## Complement component C8 beta chain (c8b), Salmo salar

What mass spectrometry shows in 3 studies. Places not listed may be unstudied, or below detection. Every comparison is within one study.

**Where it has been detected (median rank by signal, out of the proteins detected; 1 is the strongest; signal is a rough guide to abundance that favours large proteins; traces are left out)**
• blood serum | #49 of 440 (1 study)
• blood plasma | #56 of 370 (1 study)
• pituitary gland | #4800 of 9400 (1 study)